## RPS25B (Small ribosomal subunit protein eS25B), Saccharomyces cerevisiae

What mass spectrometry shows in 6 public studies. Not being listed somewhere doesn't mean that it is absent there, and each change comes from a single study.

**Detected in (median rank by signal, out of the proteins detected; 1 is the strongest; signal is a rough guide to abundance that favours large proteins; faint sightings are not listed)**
yeast bread (Triticum aestivum with Saccharomyces cerevisiae); no. 630 of 1400 (1 study)

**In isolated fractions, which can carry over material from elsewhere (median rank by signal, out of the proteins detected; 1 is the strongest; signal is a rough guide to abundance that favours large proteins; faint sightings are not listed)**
cultured cells, carbonate-washed membranes; no. 68 of 2900 (1 study)
cultured cells, crude membranes; no. 79 of 3500 (1 study)
cultured cells, ER membranes, Rtn1 immunoisolation; no. 370 of 2300 (1 study)
cultured cells, ER membranes, Elo3 immunoisolation; no. 410 of 2100 (1 study)

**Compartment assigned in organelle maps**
ribosome; yeast cells

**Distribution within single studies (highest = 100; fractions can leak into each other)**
fractions of cultured cells: carbonate-washed membranes 100, crude membranes 77, ER membranes, Rtn1 immunoisolation 47, whole 43

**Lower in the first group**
nitrogen limitation (C/N 50) vs carbon limitation — Saccharomyces cerevisiae chemostat cultures at dilution rate 0.2 per hour — 1.4-fold (n=2)

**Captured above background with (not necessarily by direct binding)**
Prp43-TAP pull-down vs untagged control pull-down — TAP pull-downs from Saccharomyces cerevisiae BY4741 cells grown in YPD — 21-fold (n=4)

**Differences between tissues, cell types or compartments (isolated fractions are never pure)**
Rtn1-isolated ER membranes vs whole cell lysate — Saccharomyces cerevisiae cells expressing Rtn1 bait grown in SCD complete medium — 1.6-fold higher (n=3)